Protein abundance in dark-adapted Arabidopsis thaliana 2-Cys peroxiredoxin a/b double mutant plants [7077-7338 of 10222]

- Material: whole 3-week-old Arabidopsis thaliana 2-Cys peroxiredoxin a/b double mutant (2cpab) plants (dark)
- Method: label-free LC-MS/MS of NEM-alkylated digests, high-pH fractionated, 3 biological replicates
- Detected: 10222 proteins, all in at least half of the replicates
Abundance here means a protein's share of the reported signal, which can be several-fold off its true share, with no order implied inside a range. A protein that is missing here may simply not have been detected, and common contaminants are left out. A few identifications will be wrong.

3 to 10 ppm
- 4CL3 4-coumarate--CoA ligase 3 [Q9S777]
- A70 Pathogen-associated molecular patterns-induced protein A70 [F4K956]
- AAA1 Katanin p60 ATPase-containing subunit A1 [Q9SEX2]
- ABCI21 P-loop containing nucleoside triphosphate hydrolases superfamily protein [A8MRG9]
- ACD22.3 Alpha-crystallin domain-containing protein 22.3 [Q84K79]
- ACER Alkaline ceramidase [Q94IB9]
- AP22.19 Chaperone DnaJ-domain superfamily protein [F4JPR4]
- ARAC4 Rac-like GTP-binding protein ARAC4 [Q38919]
- ARP5 Actin-related protein 5 [Q940Z2]
- ASK3 Shaggy-related protein kinase gamma [P43289]
- At1g01440 At1g01440 [Q6NQ63]
- At1g01540 Probable serine/threonine-protein kinase At1g01540 [Q3EDL4]
- At1g02990 CW-type domain-containing protein [A0A1P8AM24]
- At1g03040 Basic helix-loop-helix (BHLH) DNA-binding superfamily protein [F4HZA7]
- At1g04990 Zinc finger C-x8-C-x5-C-x3-H type family protein [A0A1P8AWC3]
- AT1G05430 Uncharacterized protein At1g05430 [Q8LC42]
- At1g06640 1-aminocyclopropane-1-carboxylate oxidase homolog 2 [Q9C5K7]
- At1g10580 Pre-mRNA-processing factor 17 [A4FVN8]
- At1g11303 G-type lectin S-receptor-like serine/threonine-protein kinase At1g11303 [Q9SXB5]
- At1g15230 At1g15230/F9L1_18 [Q9XI45]
- At1g18410 P-loop containing nucleoside triphosphate hydrolases superfamily protein [A0A1P8AVA1]
- At1g19380 At1g19380 [Q9LN60]
- At1g19430 Probable methyltransferase PMT28 [Q9LN50]
- At1g19860 Zinc finger C-x8-C-x5-C-x3-H type family protein [A0A1P8AW26]
- At1g26170 ARM repeat superfamily protein [F4IE40]
- At1g27000 At1g27000/T7N9_6 [Q9C5M5]
- At1g28610 GDSL esterase/lipase At1g28610 [Q9SHP6]
- At1g31130 F28K20.6 protein [Q9SA06]
- At1g43900 Probable protein phosphatase 2C 11 [Q8VZN9]
- At1g45545 WEAK CHLOROPLAST MOVEMENT UNDER BLUE LIGHT-like protein (DUF827) [A0A1P8AUD2]
- At1g47640 Transmembrane protein 147 [Q9SX96]
- At1g48510 SURF1-like protein [A0A1P8ASC2]
- AT1G50620 RING/FYVE/PHD zinc finger superfamily protein [Q9C6P8]
- AT1G53050 F8L10.9 protein [Q9LNN0]
- At1g56220 Dormancy/auxin associated family protein [A0A1P8ASR5]
- At1g62630 Probable disease resistance protein At1g62630 [Q9SI85]
- At1g62730 At1g62730 [Q9SI77]
- AT1G63240 Uncharacterized protein At1g63240 [Q949Y1]
- At1g64370 Filaggrin-like protein [Q9C7W1]
- At1g67720 Probable LRR receptor-like serine/threonine-protein kinase At1g67720 [C0LGI2]
- At1g75170 Sec14p-like phosphatidylinositol transfer family protein [Q9FRK8]
- At1g75980 Protein Abitram [A0JQ11]
- At1g76870 Transcription factor [Q9C6K4]
- At1g78860 EP1-like glycoprotein 4 [Q9ZVA5]
- At2g02590 Putative transport protein [O64717]
- At2g03480 Probable methyltransferase PMT5 [Q3EC77]
- At2g19460 DUF3511 domain protein (DUF3511) [A0A1P8B2T9]
- At2g22270 Expressed protein [Q9SID9]
- At2g26100 Hexosyltransferase [A0A1P8B0L1]
- At2g26970 Oligoribonuclease [Q9ZVE0]
- At2g32000 DNA topoisomerase 3-beta [F4ISQ7]
- At2g33850 E6-like protein [P93019]
- AT2G38790 Uncharacterized protein At2g38790 [Q84JS8]
- At2g40090 Putative ABC1 protein At2g40090 [O04212]
- AT2G41030 Polyglutamine-binding protein 1 [Q67ZZ1]
- At2g46900 Expressed protein [O80734]
- AT3G03160 Endoplasmic reticulum transmembrane protein [Q9M9N5]
- At3g06320 50S ribosomal protein L33, chloroplastic [Q9SQT5]
- At3g07180 GPI transamidase component PIG-S-like protein [F4JDA5]
- At3g08960 ARM repeat superfamily protein [F4IYK6]
- At3g12590 Uncharacterized protein [A0A1I9LQC1]
- AT3G13940 DNA binding / DNA-directed RNA polymerase [Q9LVK6]
- At3g13990 Dentin sialophosphoprotein, putative (DUF1296) [Q0WUK0]
- At3g19300 At3g19300 [Q9LT87]
- At3g19870 AP-5 complex subunit beta-1 [F4JCE9]
- At3g45620 Transducin/WD40 repeat-like superfamily protein [F4J6P6]
- At3g51050 FG-GAP repeat-containing protein [F4J381]
- At3g53470 2,3-bisphosphoglycerate-independent phosphoglycerate mutase [F4JAF4]
- At3g54290 At3g54290 [Q8RWC0]
- At4g02405 S-adenosyl-L-methionine-dependent methyltransferases superfamily protein [B3H6G9]
- At4g08510 Mediator of RNA polymerase II transcription subunit-like protein [A0A1P8B7M4]
- At4g14385/FCAALL.166 Histone acetyltransferase subunit NuA4-domain protein [Q93VF4]
- At4g19900 Alpha 1,4-glycosyltransferase family protein [A0A1P8B8J0]
- At4g21820 Binding / calmodulin binding protein [A0A1P8B7Z7]
- At4g22485 Bifunctional inhibitor/lipid-transfer protein/seed storage 2S albumin superfamily protein [A8MRQ5]
- At4g32050 At4g32050 [Q5E911]
- At4g40050 Signal transducer, putative (DUF3550/UPF0682) [Q94BN1]
- At5g02890 At5g02890 [Q9LYZ6]
- AT5G07870 HXXXD-type acyl-transferase family protein [Q9SD97]
- At5g11070 Uncharacterized protein At5g11070 [Q9FY58]
- At5g19485 Transferases/nucleotidyltransferase [Q1G3F7]
- AT5G20400 2-oxoglutarate (2OG) and Fe(II)-dependent oxygenase superfamily protein [Q84K82]
- At5g24760 Alcohol dehydrogenase-like 6 [Q8LEB2]
- AT5G42660.1 AT5g42660/MJB21_3 [Q93Z91]
- At5g44390 Berberine bridge enzyme-like 25 [Q9FKU9]
- At5g44410 Berberine bridge enzyme-like 27 [Q9FI25]
- AT5G49100 Vitellogenin-like protein [Q9FH24]
- At5g56240 Hapless protein [F4K7K7]
- At5g63440 UPF0235 protein At5g63440 [Q8GWQ6]
- At5g67200 Probable inactive receptor kinase At5g67200 [Q93Y06]
- ATC401 Pentatricopeptide repeat-containing protein At5g21222 [Q8S9D1]
- ATJ10 Chaperone protein dnaJ 10 [Q8GYX8]
- ATPI4K 1-phosphatidylinositol 4-kinase [A0A1P8AWA3]
- ATS3A Embryo-specific protein ATS3A [Q681K2]
- BAG3 BAG family molecular chaperone regulator 3 [Q9LYP4]
- BGAL4 Beta-galactosidase 4 [Q9SCV8]
- BPL5 At5g46870 [Q6NM69]
- BRN2 RNA-binding (RRM/RBD/RNP motifs) family protein [F4I0X0]
- BRP1 P-loop containing nucleoside triphosphate hydrolases superfamily protein [F4IXH3]
- BUG22 AT3g12300/F28J15_117 [Q93ZI1]
- CAMTA2 Calmodulin-binding transcription activator 2 [Q6NPP4]
- CAND7 Protein CANDIDATE G-PROTEIN COUPLED RECEPTOR 7 [F4JY11]
- CBL2 Calcineurin B-like protein 2 [Q8LAS7]
- CCS1 Cytochrome c biogenesis protein CCS1, chloroplastic [Q9XIA4]
- CDF2 Cyclic dof factor 2 [Q93ZL5]
- CDKB1-1 Cyclin-dependent kinase B1-1 [P25859]
- CDKB2-1 Cyclin-dependent kinase B2-1 [Q8LF80]
- CEP3 KDEL-tailed cysteine endopeptidase CEP3 [Q9STL5]
- CESA6 Cellulose synthase A catalytic subunit 6 [UDP-forming] [Q94JQ6]
- CGL1 Alpha-1,3-mannosyl-glycoprotein 2-beta-N-acetylglucosaminyltransferase [F4JTL6]
- CIP4 COP1-interacting protein 4 [Q9FHU3]
- CKL2 Casein kinase 1-like protein 2 [Q9CAI5]
- CM3 Chorismate mutase 3, chloroplastic [Q9C544]
- CMT2 DNA (cytosine-5-)-methyltransferase [A0A1P8B8N3]
- CNX3 Cyclic pyranopterin monophosphate synthase, mitochondrial [Q39056]
- CPSF73-I Cleavage and polyadenylation specificity factor subunit 3-I [Q9C952]
- CSLA1 Probable glucomannan 4-beta-mannosyltransferase 1 [Q84W54]
- CSLB4 Cellulose synthase-like protein B4 [O80891]
- CTU2 Cytoplasmic tRNA 2-thiolation protein 2 [O65628]
- CYP71A21 Cytochrome P450 71A21 [Q9STL2]
- CYP76C1 Cytochrome P450 76C1 [O64636]
- CYP81D1 Cytochrome P450 81D1 [Q9FG65]
- DAW1 Transducin/WD40 repeat-like superfamily protein [Q0WQ40]
- DHFS Dihydrofolate synthetase [F4JYE9]
- DJ1C Protein DJ-1 homolog C [Q8VY09]
- DJC77 At2g42750/F7D19.25 [Q9SJI1]
- DL3935W Uveal autoantigen with coiled-coil/ankyrin [A0A1P8B3W0]
- DWF5 Ergosterol biosynthesis ERG4/ERG24 family [A8MS34]
- EB1B Microtubule-associated protein RP/EB family member 1B [Q9FJJ5]
- ECA4 Calcium-transporting ATPase 4, endoplasmic reticulum-type [Q9XES1]
- ECS1 Protein ECS1 [Q39066]
- ELP2 Elongator complex protein 2 [F4I1S7]
- EMB1441 Gb|AAF56406.1 [Q9LTX7]
- emb1513 Copper ion transmembrane transporter [Q8LG21]
- EMB975 Pentatricopeptide repeat-containing protein At2g01860 [Q5XET4]
- ENODL14 Early nodulin-like protein 14 [Q9SK27]
- ESMD1 Protein ESMERALDA 1 [Q9ZVF7]
- EXO70E1 Exocyst subunit Exo70 family protein [Q9LIA2]
- EXPA13 Expansin-A13 [Q9M9P0]
- EXPB1 Expansin-B1 [Q9SKU2]
- F14P13.19 AT3g10210/F14P13_19 [Q9SS33]
- F28O9.190 AT3G57340 protein [Q9M2L3]
- F29G20.19 At1g22850/F29G20_19 [O23137]
- FL3 Auxin canalization protein (DUF828) [Q683C3]
- FNR2 Ferredoxin--NADP reductase, chloroplastic [C0Z2A8]
- FOLD1 Bifunctional protein FolD 1, mitochondrial [A2RVV7]
- FPG1 Formamidopyrimidine-DNA glycosylase [O80358]
- FRO7 Ferric reduction oxidase 7 [A0A1P8BCP4]
- GAE5 UDP-glucuronate 4-epimerase 5 [Q9STI6]
- GNAT9 GCN5-related N-acetyltransferase 9 [Q8S8E7]
- GPAT9 Glycerol-3-phosphate acyltransferase 9 [Q8GWG0]
- HISN5A Imidazoleglycerol-phosphate dehydratase 1, chloroplastic [P34047]
- HOS1 E3 ubiquitin-protein ligase HOS1 [Q84JU6]
- HUA1 Zinc finger CCCH domain-containing protein 37 [Q941Q3]
- HVA22A HVA22-like protein a [Q9S7V4]
- ISE3 At2g25570 [Q9SLA6]
- ISI1 Binding protein [Q84J43]
- JAR1 Auxin-responsive GH3 family protein [F4II77]
- JJJ1 DNAJ protein JJJ1 homolog [Q9C911]
- KIN7H Kinesin-like protein KIN-7H [F4JZ68]
- KTF1 Kow domain-containing transcription factor 1 [A0A1P8BFP7]
- LACS2 Long chain acyl-CoA synthetase 2 [Q9XIA9]
- LCD L-cysteine desulfhydrase [Q9M1R1]
- LSM3A Sm-like protein LSM3A [Q9LMN4]
- LYK5 Protein LYK5 [O22808]
- LYM1 LysM domain-containing GPI-anchored protein 1 [Q93ZH0]
- MAC9.6 Stress up-regulated Nod 19 protein [Q8VZ21]
- MASP1 At4g03260 [Q8GUJ5]
- MBB18.15 Proline-rich spliceosome-associated (PSP) family protein / zinc knuckle (CCHC-type) family protein [Q93YW4]
- MED3 Mediator of RNA polymerase II transcription subunit [A0A1I9LLB4]
- MED7A Mediator of RNA polymerase II transcription subunit 7a [Q9LYW3]
- MEE14 CCG-binding protein 1 [Q9XIM0]
- MEE21 PIN domain-like family protein [Q8L8C2]
- MEE23 Monolignol oxidoreductase AtBBE-like 15 [O64743]
- MEE39 Leucine-rich repeat protein kinase family protein [A0A1I9LN97]
- MJK13.14 AT3g15480/MJK13_14 [Q9LDK1]
- MNJ7.25 Homeodomain-like superfamily protein [Q9FGJ1]
- MOP10.2 AT5g05480/MOP10_2 [Q9FFG6]
- MOS2 Protein MOS2 [Q9C801]
- MQL5.29 DWNN domain, a CCHC-type zinc finger [A0A1P8BBL5]
- MRG7.15 Casein kinase-like protein [Q9FK52]
- MSF3.23 SET domain-containing protein [F4IRH2]
- MTERF30 At1g61980 [O80703]
- MUA22.12 Major facilitator superfamily protein [Q9FMT8]
- MUG13.8 Cystatin/monellin superfamily protein [Q9FF68]
- MVQ1 VQ motif-containing protein [B3H653]
- MWD22.7 RNA methyltransferase [A0A1P8BAK4]
- MZN1.7 PHD finger transcription factor [A0A1P8B9R9]
- NIT3 Nitrilase 3 [P46010]
- NKS1 Ubiquitin-associated protein (DUF1068) [Q94AM8]
- NLP2 Deaminated glutathione amidase, chloroplastic/cytosolic [Q94JV5]
- NRPA1 DNA-directed RNA polymerase subunit [A0A1I9LME9]
- NRPA2 DNA-directed RNA polymerase I subunit 2 [F4I366]
- NTL9 Protein NTM1-like 9 [F4JN35]
- NUB1 At2g12550 [Q500V3]
- NUDT11 Nudix hydrolase 11 [Q8LET2]
- NUP214 Nuclear pore complex protein NUP214 [F4I1T7]
- OEP24A Outer envelope pore protein 24A, chloroplastic [Q1H5C9]
- ORP2A Oxysterol-binding protein-related protein 2A [Q940Y1]
- OTU11 OVARIAN TUMOR DOMAIN-containing deubiquitinating enzyme 11 [Q0V869]
- P4H9 Probable prolyl 4-hydroxylase 9 [Q8VZJ7]
- PCMP-H33 Pentatricopeptide repeat-containing protein At2g29760, chloroplastic [O82380]
- PDLP3 Plasmodesmata-located protein 3 [O22784]
- PER53 Peroxidase 53 [Q42578]
- PEX4 Protein PEROXIN-4 [Q8LGF7]
- PLDGAMMA1 Phospholipase D gamma 1 [Q9T053]
- PLMT Phosphatidyl-N-methylethanolamine N-methyltransferase [Q9SAH5]
- PLR3 Probable pinoresinol-lariciresinol reductase 3 [O65679]
- PMEI11 Pectinesterase inhibitor 11 [Q9STY5]
- PMEI7 Pectinesterase inhibitor 7 [Q9SB37]
- PMR5 Protein PMR5 [Q9LUZ6]
- PP16-2 16 kDa phloem protein 2 [Q9C8S6]
- PRMT6 Protein arginine methyltransferase 6 [A0A178VA69]
- PSI3 Protein PSK SIMULATOR 3 [P0DO24]
- RABE1A Ras-related protein RABE1a [O24466]
- RABG3D Ras-related protein RABG3d [Q9C820]
- RDM16 Protein RDM16 [Q9C7E7]
- RHL1 DNA-binding protein RHL1 [O81242]
- RNE Ribonuclease E/G-like protein, chloroplastic [F4IV66]
- RNR2A Ribonucleoside-diphosphate reductase small chain A [P50651]
- RPS17C Small ribosomal subunit protein eS17x [Q9SQZ1]
- RRP4 Exosome complex component RRP4 homolog [Q9ZVT7]
- RTL3 RNAse THREE-like protein 3 [A0A1P8BB87]
- SAG101 Senescence-associated carboxylesterase 101 [Q4F883]
- SAP2 Zinc finger A20 and AN1 domain-containing stress-associated protein 2 [Q8H0X0]
- SCAR2 Protein SCAR2 [Q5XPJ9]
- SDH4 Succinate dehydrogenase subunit 4, mitochondrial [Q941A0]
- SDH7A Succinate dehydrogenase subunit 7A, mitochondrial [Q9C5E8]
- SDR2b Short-chain dehydrogenase/reductase 2b [Q9ZUH5]
- SEC23A Protein transport protein SEC23 A [Q84WV4]
- SEC31B Protein transport protein SEC31 homolog B [Q8L611]
- SEOA Sieve element occlusion protein [A0A1I9LMF2]
- SNC4 glycerophosphodiester phosphodiesterase [A0A1P8AWH4]
- SPL1 Squamosa promoter-binding-like protein 1 [Q9SMX9]
- STIPL1 Septin and tuftelin-interacting protein 1 homolog 1 [Q9SHG6]
- SUO Protein SUO [F4JCS8]
- T12C14_150 DNA mismatch repair protein [Q9LZP5]
- T17F15.190 DNAJ heat shock family protein [Q9SU57]
- T7M13.16 Homeodomain-like superfamily protein [Q9SG82]
- TFIIA-S Transcription initiation factor IIA subunit 2 [Q39236]
- TIFY11B Protein TIFY 11B [Q9C9E3]
- TOPP1 Serine/threonine-protein phosphatase PP1 isozyme 1 [P30366]
- TOPP8 Serine/threonine-protein phosphatase [A0A1P8BC75]
- TPL Protein TOPLESS [Q94AI7]
- TRE1 Trehalase [Q9SU50]
- TSM1 Tapetum-specific methyltransferase 1 [Q9C9W4]
- TTG1 Protein TRANSPARENT TESTA GLABRA 1 [Q9XGN1]
- UBA1A UBP1-associated proteins 1A [Q9SHZ6]
- UBC18 Probable ubiquitin-conjugating enzyme E2 18 [Q9FMM0]
- UBP2 Ubiquitin carboxyl-terminal hydrolase 2 [Q8W4N3]
- UGT72B3 Glycosyltransferase [A0A1P8AUD8]
- VAD1 Protein VASCULAR ASSOCIATED DEATH 1, chloroplastic [F4HVW5]
- VAMP721 Vesicle-associated membrane protein 721 [Q9ZTW3]
- VHA-a1 V-type proton ATPase subunit a1 [Q8RWZ7]
- VHA-G2 V-type proton ATPase subunit G2 [O82629]
- VPS28-2 Vacuolar protein sorting-associated protein 28 homolog 2 [Q9S9T7]
- VPS36 Vacuolar protein sorting-associated protein 36 [Q9FF81]
- VSR7 Vacuolar-sorting receptor 7 [Q8L7E3]
- XI-1 Myosin-5 [Q39160]
- YLMG1-2 YlmG homolog protein 1-2, chloroplastic [Q9SUE0]
- Z97340.18 At4g16100 [Q940I8]
- Z97341.16 YbaK/aminoacyl-tRNA synthetase-associated domain-containing protein [Q940I4]